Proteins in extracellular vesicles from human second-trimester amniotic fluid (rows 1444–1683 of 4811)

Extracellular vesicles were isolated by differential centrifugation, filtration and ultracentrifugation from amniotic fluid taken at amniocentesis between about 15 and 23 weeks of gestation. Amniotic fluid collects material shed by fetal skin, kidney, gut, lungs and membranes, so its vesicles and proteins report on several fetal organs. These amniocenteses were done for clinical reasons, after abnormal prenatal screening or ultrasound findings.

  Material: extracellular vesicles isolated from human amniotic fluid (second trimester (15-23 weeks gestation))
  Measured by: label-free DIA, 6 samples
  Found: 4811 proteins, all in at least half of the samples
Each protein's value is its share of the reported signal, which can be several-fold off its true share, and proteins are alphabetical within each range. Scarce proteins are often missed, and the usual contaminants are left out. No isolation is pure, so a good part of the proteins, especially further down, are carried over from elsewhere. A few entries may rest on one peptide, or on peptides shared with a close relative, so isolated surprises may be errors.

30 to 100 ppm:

| symbol | accession | description | annotated in |
| --- | --- | --- | --- |
| ADAM15 | Q13444 | Disintegrin and metalloproteinase domain-containing protein 15 | endomembrane system and cell junction |
| ADSL | P30566 | Adenylosuccinate lyase |  |
| AMN | Q9BXJ7 | Protein amnionless | apical cell membrane and cell membrane |
| BAIAP2L2 | Q6UXY1 | BAR/IMD domain-containing adapter protein 2-like 2 | cell membrane and cell junction |
| CAMP | P49913 | Cathelicidin antimicrobial peptide | secreted and vesicle |
| CAPNS2 | Q96L46 | Calpain small subunit 2 | cytoplasm and cell membrane |
| CASP6 | P55212 | Caspase-6 | cytoplasm and nucleus |
| CLCN6 | P51797 | H(+)/Cl(-) exchange transporter 6 | late endosome membrane |
| CMPK1 | P30085 | UMP-CMP kinase | nucleus and cytoplasm |
| CPXM1 | Q96SM3 | Probable carboxypeptidase X1 | secreted |
| CYB5R2 | Q6BCY4 | NADH-cytochrome b5 reductase 2 |  |
| EIF2S3 | P41091 | Eukaryotic translation initiation factor 2 subunit 3 | cytoplasm and cytosol |
| EIF3E | P60228 | Eukaryotic translation initiation factor 3 subunit E | cytoplasm and nucleus |
| EIF5 | P55010 | Eukaryotic translation initiation factor 5 | cytoplasm |
| FABP2 | P12104 | Fatty acid-binding protein, intestinal | cytoplasm |
| FERMT2 | Q96AC1 | Fermitin family homolog 2 | cytoplasm and cell cortex |
| GALNT7 | Q86SF2 | N-acetylgalactosaminyltransferase 7 | Golgi |
| GDA | Q9Y2T3 | Guanine deaminase |  |
| GLOD4 | Q9HC38 | Glyoxalase domain-containing protein 4 | mitochondrion |
| GLTPD2 | A6NH11 | Glycolipid transfer protein domain-containing protein 2 |  |
| GPM6B | Q13491 | Neuronal membrane glycoprotein M6-b | cell membrane |
| HPR | P00739 | Haptoglobin-related protein | secreted |
| IGKV1-8 | A0A0C4DH67 | Immunoglobulin kappa variable 1-8 | secreted and cell membrane |
| IGLV9-49 | A0A0B4J1Y8 | Immunoglobulin lambda variable 9-49 | secreted and cell membrane |
| ILF2 | Q12905 | Interleukin enhancer-binding factor 2 | nucleus and nucleolus |
| KEL | P23276 | Kell blood group glycoprotein | cell membrane |
| LAMP3 | Q9UQV4 | Lysosome-associated membrane glycoprotein 3 | cell surface and lysosome |
| MARCKSL1 | P49006 | MARCKS-related protein | cytoplasm and cytoskeleton |
| MCTS1 | Q9ULC4 | Malignant T-cell-amplified sequence 1 | cytoplasm |
| MVP | Q14764 | Major vault protein | cytoplasm and nucleus |
| NAALADL1 | Q9UQQ1 | Aminopeptidase NAALADL1 | apical cell membrane |
| NIPSNAP1 | Q9BPW8 | Protein NipSnap homolog 1 | mitochondrion |
| NUCB1 | Q02818 | Nucleobindin-1 | Golgi and cytoplasm |
| OXSR1 | O95747 | Serine/threonine-protein kinase OSR1 | cytoplasm |
| PCNA | P12004 | Proliferating cell nuclear antigen | nucleus |
| PCSK5 | Q92824 | Proprotein convertase subtilisin/kexin type 5 | secreted and endomembrane system |
| PLOD3 | O60568 | Multifunctional procollagen lysine hydroxylase and glycosyltransferase LH3 | rough endoplasmic reticulum and endoplasmic reticulum |
| PPL | O60437 | Periplakin | cell junction and desmosome |
| PSG2 | P11465 | Pregnancy-specific beta-1-glycoprotein 2 | secreted |
| PSME2 | Q9UL46 | Proteasome activator complex subunit 2 |  |
| RPL10 | P27635 | Large ribosomal subunit protein uL16 | cytoplasm |
| RPL17 | P18621 | Large ribosomal subunit protein uL22 | cytoplasm |
| RPLP2 | P05387 | Large ribosomal subunit protein P2 |  |
| SARS1 | P49591 | Serine--tRNA ligase, cytoplasmic | cytoplasm and nucleus |
| SBDS | Q9Y3A5 | Ribosome maturation protein SBDS | cytoplasm and nucleus |
| SH3BP4 | Q9P0V3 | SH3 domain-binding protein 4 | membrane and clathrin-coated pit |
| SLC13A5 | Q86YT5 | Na(+)/citrate cotransporter | cell membrane |
| ST3GAL1 | Q11201 | CMP-N-acetylneuraminate-beta-galactosamide-alpha-2,3-sialyltransferase 1 | Golgi and secreted |
| SVEP1 | Q4LDE5 | Sushi, von Willebrand factor type A, EGF and pentraxin domain-containing protein 1 | secreted and nucleus |
| TAOK1 | Q7L7X3 | Serine/threonine-protein kinase TAO1 | cytoplasm |
| TMEM109 | Q9BVC6 | Voltage-gated monoatomic cation channel TMEM109 | nucleus and endoplasmic reticulum |
| UBE2M | P61081 | NEDD8-conjugating enzyme Ubc12 |  |
| UBE2Z | Q9H832 | Ubiquitin-conjugating enzyme E2 Z | cytoplasm and nucleus |
| UBTD1 | Q9HAC8 | Ubiquitin domain-containing protein 1 |  |
| VSIG4 | Q9Y279 | V-set and immunoglobulin domain-containing protein 4 | membrane |
| YKT6 | O15498 | Synaptobrevin homolog YKT6 | cytoplasm and cytosol |

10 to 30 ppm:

| gene | accession | description | annotated in |
| --- | --- | --- | --- |
| ABCE1 | P61221 | ATP-binding cassette sub-family E member 1 | cytoplasm and mitochondrion |
| ACP1 | P24666 | Low molecular weight phosphotyrosine protein phosphatase | cytoplasm |
| ACP5 | P13686 | Tartrate-resistant acid phosphatase type 5 | lysosome |
| ACSL5 | Q9ULC5 | Long-chain-fatty-acid--CoA ligase 5 | mitochondrion and endoplasmic reticulum |
| ACTR1B | P42025 | Beta-centractin | cytoplasm and cytoskeleton |
| ADGRE5 | P48960 | Adhesion G protein-coupled receptor E5 | cell membrane and secreted |
| ADK | P55263 | Adenosine kinase | nucleus and cytoplasm |
| AEBP1 | Q8IUX7 | Adipocyte enhancer-binding protein 1 | secreted and cytoplasm |
| AHSA1 | O95433 | Activator of 90 kDa heat shock protein ATPase homolog 1 | cytoplasm and cytosol |
| AIDA | Q96BJ3 | Axin interactor, dorsalization-associated protein |  |
| AK1 | P00568 | Adenylate kinase isoenzyme 1 | cytoplasm |
| ALCAM | Q13740 | CD166 antigen | cell membrane and cell projection |
| AMDHD2 | Q9Y303 | N-acetylglucosamine-6-phosphate deacetylase |  |
| ARHGDIB | P52566 | Rho GDP-dissociation inhibitor 2 | cytoplasm and cytosol |
| ARPC5L | Q9BPX5 | Actin-related protein 2/3 complex subunit 5-like protein | cytoplasm and cytoskeleton |
| ATP6V0D1 | P61421 | V-type proton ATPase subunit d 1 | membrane and lysosome |
| ATP6V1H | Q9UI12 | V-type proton ATPase subunit H | cytoplasmic vesicle and clathrin-coated vesicle membrane |
| ATP9A | O75110 | Probable phospholipid-transporting ATPase IIA | early endosome membrane and recycling endosome membrane |
| B3GNT8 | Q7Z7M8 | UDP-GlcNAc:betaGal beta-1,3-N-acetylglucosaminyltransferase 8 | Golgi |
| BANF1 | O75531 | Barrier-to-autointegration factor | nucleus and chromosome |
| BCAM | P50895 | Basal cell adhesion molecule | cell membrane |
| BCHE | P06276 | Cholinesterase | secreted |
| CA14 | Q9ULX7 | Carbonic anhydrase 14 | membrane |
| CAPN6 | Q9Y6Q1 | Calpain-6 | cytoplasm and perinuclear region |
| CARD9 | Q9H257 | Caspase recruitment domain-containing protein 9 | cytoplasm |
| CAV1 | Q03135 | Caveolin-1 | Golgi and cell membrane |
| CC2D1B | Q5T0F9 | Coiled-coil and C2 domain-containing protein 1B | nucleus |
| CD7 | P09564 | T-cell antigen CD7 | membrane |
| CGA | P01215 | Glycoprotein hormones alpha chain | secreted |
| CHP2 | O43745 | Calcineurin B homologous protein 2 | nucleus and cytoplasm |
| CHSY3 | Q70JA7 | Chondroitin sulfate synthase 3 | Golgi |
| CLDN19 | Q8N6F1 | Claudin-19 | cell junction and tight junction |
| CLIC6 | Q96NY7 | Chloride intracellular channel protein 6 | cytoplasm and cell membrane |
| CLIP1 | P30622 | CAP-Gly domain-containing linker protein 1 | cytoplasm and cytoskeleton |
| CLPS | P04118 | Colipase | secreted |
| COL7A1 | Q02388 | Collagen alpha-1(VII) chain | secreted and extracellular space |
| COMT | P21964 | Catechol O-methyltransferase | cytoplasm and cell membrane |
| COPG1 | Q9Y678 | Coatomer subunit gamma-1 | cytoplasm and Golgi |
| COPS4 | Q9BT78 | COP9 signalosome complex subunit 4 | cytoplasm and nucleus |
| CSE1L | P55060 | Exportin-2 | cytoplasm and nucleus |
| CSPG4 | Q6UVK1 | Chondroitin sulfate proteoglycan 4 | cell membrane and apical cell membrane |
| CTDSP1 | Q9GZU7 | Carboxy-terminal domain RNA polymerase II polypeptide A small phosphatase 1 | nucleus |
| CTPS2 | Q9NRF8 | CTP synthase 2 |  |
| CXCL16 | Q9H2A7 | C-X-C motif chemokine 16 | cell membrane and secreted |
| CYBRD1 | Q53TN4 | Plasma membrane ascorbate-dependent reductase CYBRD1 | cell membrane and apical cell membrane |
| CYYR1 | Q96J86 | Cysteine and tyrosine-rich protein 1 | membrane |
| DCXR | Q7Z4W1 | L-xylulose reductase | membrane |
| DECR1 | Q16698 | 2,4-dienoyl-CoA reductase [(3E)-enoyl-CoA-producing], mitochondrial | mitochondrion |
| DNAJA1 | P31689 | DnaJ homolog subfamily A member 1 | membrane and cytoplasm |
| DSP | P15924 | Desmoplakin | cell junction and desmosome |
| DUSP23 | Q9BVJ7 | Dual specificity protein phosphatase 23 | cytoplasm and cytosol |
| DYNLL1 | P63167 | Dynein light chain 1, cytoplasmic | cytoplasm and cytoskeleton |
| ECHDC1 | Q9NTX5 | Ethylmalonyl-CoA decarboxylase | cytoplasm and cytosol |
| EGF | P01133 | Pro-epidermal growth factor | membrane |
| EIF2S1 | P05198 | Eukaryotic translation initiation factor 2 subunit 1 | cytoplasm and stress granule |
| EIF3B | P55884 | Eukaryotic translation initiation factor 3 subunit B | cytoplasm and stress granule |
| EIF3C | Q99613 | Eukaryotic translation initiation factor 3 subunit C | cytoplasm |
| EIF3K | Q9UBQ5 | Eukaryotic translation initiation factor 3 subunit K | nucleus and cytoplasm |
| EIF3M | Q7L2H7 | Eukaryotic translation initiation factor 3 subunit M | cytoplasm |
| EIF4E | P06730 | Eukaryotic translation initiation factor 4E | cytoplasm and p-body |
| ELANE | P08246 | Neutrophil elastase | cytoplasmic vesicle and phagosome |
| ELOB | Q15370 | Elongin-B | nucleus |
| ERP44 | Q9BS26 | Endoplasmic reticulum resident protein 44 | endoplasmic reticulum |
| ESPN | B1AK53 | Espin | cytoplasm and cytoskeleton |
| F7 | P08709 | Coagulation factor VII | secreted |
| FABP3 | P05413 | Fatty acid-binding protein, heart | cytoplasm |
| FAM3B | P58499 | Protein FAM3B | secreted |
| FBLL1 | A6NHQ2 | RNA 2'-O-methyltransferase FBLL1 | nucleus and nucleolus |
| FZD2 | Q14332 | Frizzled-2 | membrane and cell membrane |
| GALNT12 | Q8IXK2 | Polypeptide N-acetylgalactosaminyltransferase 12 | Golgi |
| GALNT2 | Q10471 | Polypeptide N-acetylgalactosaminyltransferase 2 | Golgi and secreted |
| GOLGA7 | Q7Z5G4 | Golgin subfamily A member 7 | Golgi |
| GPM6A | P51674 | Neuronal membrane glycoprotein M6-a | cell membrane and cell projection |
| GPX1 | P07203 | Glutathione peroxidase 1 | cytoplasm and mitochondrion |
| GPX4 | P36969 | Phospholipid hydroperoxide glutathione peroxidase GPX4 | mitochondrion and cytoplasm |
| GSDMD | P57764 | Gasdermin-D | cytoplasm and cytosol |
| GSK3B | P49841 | Glycogen synthase kinase-3 beta | cytoplasm and nucleus |
| GSTK1 | Q9Y2Q3 | Glutathione S-transferase kappa 1 | peroxisome |
| HAPLN1 | P10915 | Hyaluronan and proteoglycan link protein 1 | secreted and extracellular space |
| HEPH | Q9BQS7 | Hephaestin | basolateral cell membrane |
| HGF | P14210 | Hepatocyte growth factor |  |
| HNRNPK | P61978 | Heterogeneous nuclear ribonucleoprotein K | cytoplasm and nucleus |
| HSPA13 | P48723 | Heat shock 70 kDa protein 13 | microsome and endoplasmic reticulum |
| HSPA4L | O95757 | Heat shock 70 kDa protein 4L | cytoplasm and nucleus |
| IDI1 | Q13907 | Isopentenyl-diphosphate Delta-isomerase 1 | peroxisome |
| IFITM3 | Q01628 | Interferon-induced transmembrane protein 3 | cell membrane and late endosome membrane |
| IGF2 | P01344 | Insulin-like growth factor 2 | secreted |
| IGFBP7 | Q16270 | Insulin-like growth factor-binding protein 7 | secreted |
| IGHV1-69 | P01742 | Immunoglobulin heavy variable 1-69 | secreted and cell membrane |
| IGHV1-8 | P0DP01 | Immunoglobulin heavy variable 1-8 | secreted and cell membrane |
| IGKJ1 | A0A0A0MT89 | Immunoglobulin kappa joining 1 | secreted and cell membrane |
| IGLV2-11 | P01706 | Immunoglobulin lambda variable 2-11 | secreted and cell membrane |
| IGLV2-23 | P01705 | Immunoglobulin lambda variable 2-23 | secreted and cell membrane |
| IGSF8 | Q969P0 | Immunoglobulin superfamily member 8 | cell membrane |
| ITGB5 | P18084 | Integrin beta-5 | cell membrane |
| KHK | P50053 | Ketohexokinase |  |
| KLK14 | Q9P0G3 | Kallikrein-14 | secreted and extracellular space |
| LCN2 | P80188 | Neutrophil gelatinase-associated lipocalin | secreted and cytoplasmic granule lumen |
| LIMA1 | Q9UHB6 | LIM domain and actin-binding protein 1 | cytoplasm and cell junction |
| LIN7A | O14910 | Protein lin-7 homolog A | cell membrane and basolateral cell membrane |
| LYPLAL1 | Q5VWZ2 | Lysophospholipase-like protein 1 | cytoplasm and cytosol |
| METRNL | Q641Q3 | Meteorin-like protein | secreted |
| MINPP1 | Q9UNW1 | Multiple inositol polyphosphate phosphatase 1 | endoplasmic reticulum and secreted |
| MMP12 | P39900 | Macrophage metalloelastase | secreted and extracellular space |
| MTPN | P58546 | Myotrophin | cytoplasm and nucleus |
| MVB12B | Q9H7P6 | Multivesicular body subunit 12B | endosome and late endosome membrane |
| MYO1E | Q12965 | Unconventional myosin-Ie | cytoplasm and cytoskeleton |
| NOG | Q13253 | Noggin | secreted |
| NSF | P46459 | Vesicle-fusing ATPase | cytoplasm |
| NT5C | Q8TCD5 | 5'(3')-deoxyribonucleotidase, cytosolic type | cytoplasm |
| NT5C2 | P49902 | Cytosolic purine 5'-nucleotidase | cytoplasm and cytosol |
| OSBP | P22059 | Oxysterol-binding protein 1 | cytoplasm and cytosol |
| PAG1 | Q9NWQ8 | Phosphoprotein associated with glycosphingolipid-enriched microdomains 1 | cell membrane |
| PAPPA2 | Q9BXP8 | Pappalysin-2 | secreted |
| PARD6B | Q9BYG5 | Partitioning defective 6 homolog beta | cytoplasm and cell membrane |
| PARK7 | Q99497 | Parkinson disease protein 7 | cell membrane and cytoplasm |
| PBDC1 | Q9BVG4 | Protein PBDC1 |  |
| PCMT1 | P22061 | Protein-L-isoaspartate(D-aspartate) O-methyltransferase | cytoplasm and cytosol |
| PGA4/PGA3/PGA5 | P0DJD7 | Pepsin A-4 | secreted |
| PGAP6 | Q9HCN3 | Post-GPI attachment to proteins factor 6 | cell membrane and lysosome |
| PGM2 | Q96G03 | Phosphopentomutase | cytoplasm and cytosol |
| PKP3 | Q9Y446 | Plakophilin-3 | nucleus and cell junction |
| PLIN3 | O60664 | Perilipin-3 | lipid droplet and endosome membrane |
| PLP2 | Q04941 | Proteolipid protein 2 | membrane |
| PLPP1 | O14494 | Phospholipid phosphatase 1 | cell membrane and apical cell membrane |
| PNPLA8 | Q9NP80 | Calcium-independent phospholipase A2-gamma | endoplasmic reticulum and mitochondrion |
| PPCS | Q9HAB8 | Phosphopantothenate--cysteine ligase |  |
| PPT1 | P50897 | Palmitoyl-protein thioesterase 1 | lysosome and secreted |
| PRDX4 | Q13162 | Peroxiredoxin-4 | cytoplasm and endoplasmic reticulum |
| PRKAG1 | P54619 | 5'-AMP-activated protein kinase subunit gamma-1 |  |
| PRKAR1A | P10644 | cAMP-dependent protein kinase type I-alpha regulatory subunit | cell membrane |
| PRKDC | P78527 | DNA-dependent protein kinase catalytic subunit | nucleus and nucleolus |
| PSPH | P78330 | Phosphoserine phosphatase | cytoplasm and cytosol |
| PTGES3 | Q15185 | Prostaglandin E synthase 3 | cytoplasm |
| QDPR | P09417 | Dihydropteridine reductase |  |
| QPCT | Q16769 | Glutaminyl-peptide cyclotransferase | secreted |
| RAB21 | Q9UL25 | Ras-related protein Rab-21 | endoplasmic reticulum and Golgi |
| RABIF | P47224 | Guanine nucleotide exchange factor MSS4 |  |
| RBBP9 | O75884 | Serine hydrolase RBBP9 |  |
| RHOA | P61586 | Transforming protein RhoA | cell membrane and cytoplasm |
| RIDA | P52758 | 2-iminobutanoate/2-iminopropanoate deaminase | cytoplasm and nucleus |
| RPL19 | P84098 | Large ribosomal subunit protein eL19 | cytoplasm |
| RPL21 | P46778 | Large ribosomal subunit protein eL21 | cytoplasm and cytosol |
| RPL8 | P62917 | Large ribosomal subunit protein uL2 | cytoplasm |
| RPS25 | P62851 | Small ribosomal subunit protein eS25 | cytoplasm |
| RPS27L | Q71UM5 | Ribosomal protein eS27-like |  |
| S100A13 | Q99584 | Protein S100-A13 | cytoplasm and secreted |
| SCAMP1 | O15126 | Secretory carrier-associated membrane protein 1 | Golgi and recycling endosome membrane |
| SCEL | O95171 | Sciellin | cytoplasm and membrane |
| SECTM1 | Q8WVN6 | Secreted and transmembrane protein 1 | cell membrane and secreted |
| SEMA5A | Q13591 | Semaphorin-5A | membrane |
| SERINC5 | Q86VE9 | Serine incorporator 5 | cell membrane and cytoplasm |
| SERPINB7 | O75635 | Serpin B7 | cytoplasm |
| SFTPC | P11686 | Surfactant protein C | secreted and extracellular space |
| SH3BGRL | O75368 | Adapter SH3BGRL | cytoplasm and cytosol |
| SLC22A23 | A1A5C7 | Solute carrier family 22 member 23 | membrane |
| SLC6A1 | P30531 | Sodium- and chloride-dependent GABA transporter 1 | cell membrane and presynapse |
| SLIT2 | O94813 | Slit homolog 2 protein | secreted |
| SMIM5 | Q71RC9 | Small integral membrane protein 5 | membrane |
| SND1 | Q7KZF4 | Staphylococcal nuclease domain-containing protein 1 | cytoplasm and nucleus |
| SNRPD3 | P62318 | Small nuclear ribonucleoprotein Sm D3 | cytoplasm and cytosol |
| SNX3 | O60493 | Sorting nexin-3 | early endosome and cytoplasmic vesicle |
| SPARC | P09486 | SPARC | secreted and extracellular space |
| SPINK5 | Q9NQ38 | Serine protease inhibitor Kazal-type 5 | secreted |
| SPON1 | Q9HCB6 | Spondin-1 | secreted and extracellular space |
| ST3GAL6 | Q9Y274 | Type 2 lactosamine alpha-2,3-sialyltransferase | Golgi |
| ST6GALNAC1 | Q9NSC7 | Alpha-N-acetylgalactosaminide alpha-2,6-sialyltransferase 1 | Golgi |
| STAT1 | P42224 | Signal transducer and activator of transcription 1-alpha/beta | cytoplasm and nucleus |
| STEAP2 | Q8NFT2 | Metalloreductase STEAP2 | endosome membrane and cell membrane |
| TES | Q9UGI8 | Testin | cytoplasm and cell junction |
| TM9SF2 | Q99805 | Transmembrane 9 superfamily member 2 | endosome membrane and Golgi |
| TM9SF4 | Q92544 | Transmembrane 9 superfamily member 4 | membrane and Golgi |
| TPP2 | P29144 | Tripeptidyl-peptidase 2 | cytoplasm and nucleus |
| TXNL1 | O43396 | Thioredoxin-like protein 1 | cytoplasm and nucleus |
| UBL3 | O95164 | Ubiquitin-like protein 3 | cell membrane |
| VCL | P18206 | Vinculin | cell membrane and cell junction |
| VDAC2 | P45880 | Non-selective voltage-gated ion channel VDAC2 | mitochondrion and membrane |
| VIM | P08670 | Vimentin | cytoplasm and cytoskeleton |
| VPS26A | O75436 | Vacuolar protein sorting-associated protein 26A | cytoplasm and endosome membrane |
| VWA5A | O00534 | von Willebrand factor A domain-containing protein 5A |  |
| WASF2 | Q9Y6W5 | Actin-binding protein WASF2 | cytoplasm and cytoskeleton |
| WBP2 | Q969T9 | WW domain-binding protein 2 | cytoplasm and nucleus |
| WNT5B | Q9H1J7 | Protein Wnt-5b | secreted and extracellular space |
| XPO7 | Q9UIA9 | Exportin-7 | cytoplasm and nucleus |